# Protein abundance in whole brains of vehicle-treated adult mice [1-235 of 6587]

Whole brains from adult mice given only vehicle were homogenized in SDS buffer, digested and analysed by label-free data-independent mass spectrometry (diaPASEF). These animals are the untreated reference in a study of bacterial lipopolysaccharide (LPS)-induced neuroinflammation.

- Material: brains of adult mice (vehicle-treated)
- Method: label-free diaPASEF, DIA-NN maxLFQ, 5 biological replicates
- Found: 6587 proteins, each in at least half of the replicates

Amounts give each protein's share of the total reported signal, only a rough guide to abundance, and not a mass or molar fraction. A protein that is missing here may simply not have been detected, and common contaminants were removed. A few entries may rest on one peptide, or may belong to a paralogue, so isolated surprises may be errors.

- Tubb1/Tubb4b/Tubb5/… – Tubulin beta-1 chain: 1%
- Cltc – Clathrin heavy chain 1: 0.76%
- Tuba3a/Tuba4a – Tubulin alpha-3 chain: 0.72%
- Glul – Glutamine synthetase: 0.66%
- Tubb4b/Tubb5/Tubb2a/… – Tubulin beta-4B chain: 0.62%
- Mdh2 – Malate dehydrogenase, mitochondrial: 0.59%
- Ywhaz – 14-3-3 protein zeta/delta: 0.58%
- Tuba1a – Tubulin alpha-1A chain: 0.58%
- Ywhae – 14-3-3 protein epsilon: 0.57%
- Oxct1 – Succinyl-CoA:3-ketoacid coenzyme A transferase 1, mitochondrial: 0.56%
- Syn1 – Synapsin-1: 0.56%
- Prdx2 – Peroxiredoxin-2: 0.55%
- Tubb4a – Tubulin beta-4A chain: 0.55%
- Ldhb – L-lactate dehydrogenase B chain: 0.48%
- Tpi1 – Triosephosphate isomerase: 0.48%
- Mbp – Myelin basic protein: 0.45%
- Gnb1/Gnb2 – Guanine nucleotide-binding protein G(I)/G(S)/G(T) subunit beta-1: 0.45%
- Aco2 – Aconitate hydratase, mitochondrial: 0.43%
- Aldoa – Fructose-bisphosphate aldolase A: 0.42%
- Cs – Citrate synthase, mitochondrial: 0.41%
- Mdh1 – Malate dehydrogenase, cytoplasmic: 0.39%
- Ckb – Creatine kinase B-type: 0.38%
- Prdx6 – Peroxiredoxin-6: 0.38%
- Cycs – Cytochrome c, somatic: 0.38%
- Eef1a2 – Elongation factor 1-alpha 2: 0.37%
- Cnp – 2',3'-cyclic-nucleotide 3'-phosphodiesterase: 0.36%
- Dpysl2 – Dihydropyrimidinase-related protein 2: 0.36%
- Sod2 – Superoxide dismutase [Mn], mitochondrial: 0.35%
- Acot7 – Cytosolic acyl coenzyme A thioester hydrolase: 0.35%
- Dnm1 – Dynamin-1: 0.34%
- Syn2 – Synapsin-2: 0.34%
- Stxbp1 – Syntaxin-binding protein 1: 0.34%
- Nme1/Nme2 – Nucleoside diphosphate kinase A: 0.33%
- Eef1a1 – Elongation factor 1-alpha 1: 0.32%
- Thy1 – Thy-1 membrane glycoprotein: 0.31%
- Nsf – Vesicle-fusing ATPase: 0.3%
- Got1 – Aspartate aminotransferase, cytoplasmic: 0.3%
- Mapt – Microtubule-associated protein tau: 0.29%
- Ppp3cb/Ppp3cc/Ppp3ca – Serine/threonine-protein phosphatase 2B catalytic subunit beta isoform: 0.29%
- Eno2 – Gamma-enolase: 0.29%
- Actb/Actg1 – Actin, cytoplasmic 1: 0.29%
- Atp6v1c1 – V-type proton ATPase subunit C 1: 0.29%
- Basp1 – Brain acid soluble protein 1: 0.28%
- Rab10 – Ras-related protein Rab-10: 0.27%
- Alb – Albumin: 0.27%
- Atp4a/Atp1a3/Atp1a2/… – Potassium-transporting ATPase alpha chain 1: 0.27%
- Eno1 – Alpha-enolase: 0.27%
- Sptan1 – Spectrin alpha chain, non-erythrocytic 1: 0.26%
- Fscn1 – Fascin: 0.26%
- Pgk1 – Phosphoglycerate kinase 1: 0.25%
- Slc1a2 – Excitatory amino acid transporter 2: 0.25%
- Atp6v1b2 – V-type proton ATPase subunit B, brain isoform: 0.25%
- Ncdn – Neurochondrin: 0.25%
- Ywhaq – 14-3-3 protein theta: 0.25%
- Hk1 – Hexokinase-1: 0.25%
- Hspa8 – Heat shock cognate 71 kDa protein: 0.24%
- Cfl1 – Cofilin-1: 0.24%
- Camk2a/Camk2b/Camk2d/… – Calcium/calmodulin-dependent protein kinase type II subunit alpha: 0.24%
- Rps27a/Uba52 – Ubiquitin-ribosomal protein eS31 fusion protein: 0.24%
- Sh3gl1/Sh3gl2 – Endophilin-A2: 0.24%
- Cdc42 – Cell division control protein 42 homolog: 0.24%
- Ldha/Ldhb – L-lactate dehydrogenase A chain: 0.23%
- Gpi – Glucose-6-phosphate isomerase: 0.23%
- Atp5f1b – ATP synthase F(1) complex catalytic subunit beta, mitochondrial: 0.23%
- Syngr3 – Synaptogyrin-3: 0.22%
- Ckmt1 – Creatine kinase U-type, mitochondrial: 0.22%
- Ap2a1 – AP-2 complex subunit alpha-1: 0.22%
- Atp1b1 – Sodium/potassium-transporting ATPase subunit beta-1: 0.22%
- Tnr – Tenascin-R: 0.22%
- Pkm – Pyruvate kinase PKM: 0.22%
- Gnai1/Gnai2/Gnao1/… – Guanine nucleotide-binding protein G(i) subunit alpha-1: 0.22%
- Ap2s1 – AP-2 complex subunit sigma: 0.22%
- Tagln3 – Transgelin-3: 0.22%
- Hspd1 – 60 kDa heat shock protein, mitochondrial: 0.21%
- Tuba4a – Tubulin alpha-4A chain: 0.21%
- Coro1a – Coronin-1A: 0.21%
- Hspe1 – 10 kDa heat shock protein, mitochondrial: 0.21%
- Idh3a – Isocitrate dehydrogenase [NAD] subunit alpha, mitochondrial: 0.21%
- Hsp90aa1 – Heat shock protein HSP 90-alpha: 0.21%
- Hba – Hemoglobin subunit alpha: 0.2%
- Atp6v1a – V-type proton ATPase catalytic subunit A: 0.2%
- Psmb2 – Proteasome subunit beta type-2: 0.2%
- Hnrnpk – Heterogeneous nuclear ribonucleoprotein K: 0.2%
- Prdx5 – Peroxiredoxin-5, mitochondrial: 0.19%
- Gnao1 – Guanine nucleotide-binding protein G(o) subunit alpha: 0.19%
- Idh3b – Isocitrate dehydrogenase [NAD] subunit, mitochondrial: 0.19%
- Actn4/Actn1 – Alpha-actinin-4: 0.19%
- Pgam1 – Phosphoglycerate mutase 1: 0.19%
- Pfkl/Pfkm – ATP-dependent 6-phosphofructokinase, liver type: 0.19%
- Rab1a – Ras-related protein Rab-1A: 0.19%
- Pfkm – ATP-dependent 6-phosphofructokinase, muscle type: 0.18%
- Tubb5 – Tubulin beta-5 chain: 0.18%
- Hsp90ab1 – Heat shock protein HSP 90-beta: 0.18%
- Acat1 – Acetyl-CoA acetyltransferase, mitochondrial: 0.18%
- Crmp1 – Dihydropyrimidinase-related protein 1: 0.17%
- Gapdh – Glyceraldehyde-3-phosphate dehydrogenase: 0.17%
- Tubb3 – Tubulin beta-3 chain: 0.16%
- Tubb6 – Tubulin beta-6 chain: 0.16%
- Ap2b1 – AP-2 complex subunit beta: 0.16%
- Uba1 – Ubiquitin-like modifier-activating enzyme 1: 0.16%
- Glo1 – Lactoylglutathione lyase: 0.16%
- Atp1a3 – Sodium/potassium-transporting ATPase subunit alpha-3: 0.16%
- Hspa2/Hspa8 – Heat shock-related 70 kDa protein 2: 0.16%
- Snap91/Picalm – Clathrin coat assembly protein AP180: 0.16%
- Pafah1b2 – Platelet-activating factor acetylhydrolase IB subunit alpha2: 0.15%
- Ca2 – Carbonic anhydrase 2: 0.15%
- Tkt – Transketolase: 0.15%
- Pebp1 – Phosphatidylethanolamine-binding protein 1: 0.15%
- Calb1/Calb2 – Calbindin: 0.15%
- Crym – Ketimine reductase mu-crystallin: 0.15%
- Abat – 4-aminobutyrate aminotransferase, mitochondrial: 0.15%
- Tubb2a/Tubb2b – Tubulin beta-2A chain: 0.15%
- Pygb – Glycogen phosphorylase, brain form: 0.15%
- Aldoc – Fructose-bisphosphate aldolase C: 0.15%
- Prkacb – cAMP-dependent protein kinase catalytic subunit beta: 0.15%
- Gstm1/Gstm2/Gstm7/… – Glutathione S-transferase Mu 1: 0.15%
- Scrn1 – Secernin-1: 0.15%
- Map2 – Microtubule-associated protein 2: 0.14%
- Dpysl3 – Dihydropyrimidinase-related protein 3: 0.14%
- Gdi1 – Rab GDP dissociation inhibitor alpha: 0.14%
- Eef1g – Elongation factor 1-gamma: 0.14%
- Arpc1a – Actin-related protein 2/3 complex subunit 1A: 0.14%
- Ap1b1/Ap2b1 – AP-1 complex subunit beta-1: 0.14%
- Dync1h1 – Cytoplasmic dynein 1 heavy chain 1: 0.14%
- Bcan – Brevican core protein: 0.14%
- Hspa4 – Heat shock 70 kDa protein 4: 0.14%
- Atp6v1h – V-type proton ATPase subunit H: 0.14%
- Rap1gds1 – Rap1 GTPase-GDP dissociation stimulator 1: 0.14%
- Ppp1ca/Ppp1cb/Ppp1cc – Serine/threonine-protein phosphatase PP1-alpha catalytic subunit: 0.14%
- Rap1a/Rap1b – Ras-related protein Rap-1A: 0.14%
- Gda – Guanine deaminase: 0.14%
- Ppp2r1a – Serine/threonine-protein phosphatase 2A 65 kDa regulatory subunit A alpha isoform: 0.13%
- Usp5 – Ubiquitin carboxyl-terminal hydrolase 5: 0.13%
- Pgk2/Pgk1 – Phosphoglycerate kinase 2: 0.13%
- Dlat – Dihydrolipoyllysine-residue acetyltransferase component of pyruvate dehydrogenase complex, mitochondrial: 0.13%
- Lsamp – Limbic system-associated membrane protein: 0.13%
- Got2 – Aspartate aminotransferase, mitochondrial: 0.13%
- Pura – Transcriptional activator protein Pur-alpha: 0.13%
- Gdi2 – Rab GDP dissociation inhibitor beta: 0.13%
- Vcp – Transitional endoplasmic reticulum ATPase: 0.13%
- Anp32a/Anp32b – Acidic leucine-rich nuclear phosphoprotein 32 family member A: 0.13%
- Cmpk1 – UMP-CMP kinase: 0.13%
- Actbl2 – Beta-actin-like protein 2: 0.13%
- Ncam1 – Neural cell adhesion molecule 1: 0.12%
- Pdia3 – Protein disulfide-isomerase A3: 0.12%
- Atp6v1b1 – V-type proton ATPase subunit B, kidney isoform: 0.12%
- Suclg1 – Succinate--CoA ligase [ADP/GDP-forming] subunit alpha, mitochondrial: 0.12%
- Atp5f1a – ATP synthase F(1) complex subunit alpha, mitochondrial: 0.12%
- Septin5 – Septin-5: 0.12%
- Ppp3ca – Protein phosphatase 3 catalytic subunit alpha: 0.12%
- Pfkp – ATP-dependent 6-phosphofructokinase, platelet type: 0.12%
- Septin7 – Septin-7: 0.12%
- Actr1a/Actr1b – Alpha-centractin: 0.12%
- Anxa5 – Annexin A5: 0.12%
- Washc4 – WASH complex subunit 4: 0.12%
- Ddx39a/Ddx39b – ATP-dependent RNA helicase DDX39A: 0.11%
- Rab7a – Ras-related protein Rab-7a: 0.11%
- Ckm/Ckb – Creatine kinase M-type: 0.11%
- Ywhag – 14-3-3 protein gamma: 0.11%
- Map2k1/Map2k2 – Dual specificity mitogen-activated protein kinase kinase 1: 0.11%
- Calm1/Calm2/Calm3 – Calmodulin-1: 0.11%
- Eef2 – Elongation factor 2: 0.11%
- Cand1 – Cullin-associated NEDD8-dissociated protein 1: 0.11%
- Pfn2 – Profilin-2: 0.11%
- Sncb – Beta-synuclein: 0.11%
- Syt1/Syt5 – Synaptotagmin-1: 0.11%
- Map6 – Microtubule-associated protein 6: 0.11%
- Hspa12a – Heat shock 70 kDa protein 12A: 0.11%
- Arf4/Arf5/Arf2 – ADP-ribosylation factor 4: 0.11%
- Arhgdia – Rho GDP-dissociation inhibitor 1: 0.11%
- Matr3 – Matrin-3: 0.11%
- Bin2/Bin1/Amph – Bridging integrator 2: 0.1%
- Gstp1 – Glutathione S-transferase P 1: 0.1%
- Sirpa – Tyrosine-protein phosphatase non-receptor type substrate 1: 0.1%
- Hnrnpa2b1 – Heterogeneous nuclear ribonucleoproteins A2/B1: 0.1%
- Npepps – Puromycin-sensitive aminopeptidase: 0.1%
- Arhgap1 – Rho GTPase-activating protein 1: 0.1%
- Dld – Dihydrolipoyl dehydrogenase, mitochondrial: 0.1%
- Map1a – Microtubule-associated protein 1A: 0.1%
- Camkv – CaM kinase-like vesicle-associated protein: 0.1%
- Aldh5a1 – Succinate-semialdehyde dehydrogenase, mitochondrial: 0.1%
- Hpcal1/Hpca/Ncald – Hippocalcin-like protein 1: 0.1%
- Otub1 – Ubiquitin thioesterase OTUB1: 0.1%
- Hspa9 – Stress-70 protein, mitochondrial: 0.1%
- Wdr1 – WD repeat-containing protein 1: 0.1%
- Vamp3/Vamp2 – Vesicle-associated membrane protein 3: 0.099%
- Stip1 – Stress-induced-phosphoprotein 1: 0.097%
- Pdxk – Pyridoxal kinase: 0.097%
- Ppia – Peptidyl-prolyl cis-trans isomerase A: 0.097%
- Atp6v1d – V-type proton ATPase subunit D: 0.096%
- Gpm6a – Neuronal membrane glycoprotein M6-a: 0.096%
- Atp2b1/Atp2b4 – Plasma membrane calcium-transporting ATPase 1: 0.096%
- Cntn1 – Contactin-1: 0.096%
- Pcsk1n – ProSAAS: 0.096%
- Cyrib – CYFIP-related Rac1 interactor B: 0.095%
- Pdhb – Pyruvate dehydrogenase E1 component subunit beta, mitochondrial: 0.095%
- Sdha – Succinate dehydrogenase [ubiquinone] flavoprotein subunit, mitochondrial: 0.093%
- Arpc2 – Actin-related protein 2/3 complex subunit 2: 0.093%
- Rab3a – Ras-related protein Rab-3A: 0.093%
- Nt5c – 5'(3')-deoxyribonucleotidase, cytosolic type: 0.093%
- Nme2 – Nucleoside diphosphate kinase B: 0.092%
- Sptbn1 – Spectrin beta chain, non-erythrocytic 1: 0.092%
- Cttn – Src substrate cortactin: 0.092%
- Ppp1r7 – Protein phosphatase 1 regulatory subunit 7: 0.092%
- Pdxp – Chronophin: 0.092%
- Tmc7 – Transmembrane channel-like protein 7: 0.092%, found in 3 of 5
- Ywhab – 14-3-3 protein beta/alpha: 0.091%
- Atp6v0a1 – V-type proton ATPase 116 kDa subunit a 1: 0.091%
- Sh3gl2 – Endophilin-A1: 0.091%
- Ndrg2 – Protein NDRG2: 0.09%
- Ezr/Msn/Rdx – Ezrin: 0.09%
- Glud1 – Glutamate dehydrogenase 1, mitochondrial: 0.089%
- Hprt1 – Hypoxanthine-guanine phosphoribosyltransferase: 0.089%
- Ppm1e – Protein phosphatase 1E: 0.088%
- Ppp2cb/Ppp2ca – Serine/threonine-protein phosphatase 2A catalytic subunit beta isoform: 0.087%
- Mapk1 – Mitogen-activated protein kinase 1: 0.087%
- Stmn1 – Stathmin: 0.087%
- Uba1y/Uba1 – Ubiquitin-like modifier-activating enzyme 1 Y: 0.086%
- Hspa1l/Hspa2/Hspa5/… – Heat shock 70 kDa protein 1-like: 0.086%
- Wdr37 – WD repeat-containing protein 37: 0.086%
- Cct6a/Cct6b – T-complex protein 1 subunit zeta: 0.086%
- Vsnl1 – Visinin-like protein 1: 0.086%
- Calr – Calreticulin: 0.085%
- Pacsin1 – Protein kinase C and casein kinase substrate in neurons protein 1: 0.084%
- Gna12/Gna13 – Guanine nucleotide-binding protein subunit alpha-12: 0.084%
- Ube2v1/Ube2v2 – Ubiquitin-conjugating enzyme E2 variant 1: 0.084%
- Ap2m1 – AP-2 complex subunit mu: 0.084%
- Dpysl5 – Dihydropyrimidinase-related protein 5: 0.083%
- Mif – Macrophage migration inhibitory factor: 0.083%
- Gap43 – Neuromodulin: 0.083%
- Atp1a1 – Sodium/potassium-transporting ATPase subunit alpha-1: 0.082%
- Ahcyl2/Ahcyl1 – Putative adenosylhomocysteinase 3: 0.082%
- Uchl1 – Ubiquitin carboxyl-terminal hydrolase isozyme L1: 0.082%
- Ywhah – 14-3-3 protein eta: 0.082%
- Pcmt1 – Protein-L-isoaspartate(D-aspartate) O-methyltransferase: 0.082%

Cytoskeletal and synaptic proteins dominate the most abundant entries: tubulins, 14-3-3 proteins, clathrin, synapsins, dynamin-1 and syntaxin-binding protein 1. Glutamine synthetase and the myelin proteins MBP and CNP mark astrocytes and oligodendrocytes.